**Fbxl15, F-box/LRR-repeat protein 15, Rattus norvegicus**

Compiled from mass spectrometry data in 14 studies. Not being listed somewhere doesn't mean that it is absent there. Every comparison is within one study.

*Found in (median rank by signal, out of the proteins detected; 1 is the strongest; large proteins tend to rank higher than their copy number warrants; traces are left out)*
- NR8383 macrophages  no. 880 of 1300 (1 study)
- PC12 cells  no. 1600 of 3900 (1 study)
- NR8383 cells  no. 2000 of 6000 (1 study)
- INS-1E cells  no. 2700 of 10000 (1 study)
- frontal cortex  no. 2100 of 4800 (1 study)
- cerebellar white matter  no. 2700 of 4900 (1 study)
- spinal cord  no. 3400 of 6700 (2 studies, 3100 to 3700)
- hippocampus  no. 4300 of 8000 (3 studies, 3200 to 4900)
- INS-1 cells  no. 3400 of 5000 (1 study)
- neurointermediate lobe of pituitary  no. 4500 of 7000 (1 study)

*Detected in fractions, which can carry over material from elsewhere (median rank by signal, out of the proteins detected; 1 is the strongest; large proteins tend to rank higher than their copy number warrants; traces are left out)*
- INS-1E cells, cytoplasm  no. 1400 of 6800 (1 study)

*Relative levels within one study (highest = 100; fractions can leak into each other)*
- fractions of INS-1E cells: cytoplasm 100, whole 39, nucleus 4, membranes 3

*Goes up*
- membrane-enriched fraction of rat L6 myoblast cell line differentiated into myotubes | 7-day myotubes vs undifferentiated myoblasts | 1.3× (n=3)

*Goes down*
- rat alveolar macrophage NR8383 cells | iE-DAP with CDX vs iE-DAP alone | 1.6× (n=4)

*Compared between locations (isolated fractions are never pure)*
- Rattus norvegicus INS-1E cells | cytoplasm vs total lysate | 2× higher (n=3)
- Rattus norvegicus INS-1E cells | membrane fraction vs total lysate | 15× lower (n=3)
- Rattus norvegicus INS-1E cells | nucleus vs total lysate | 9.6× lower (n=3)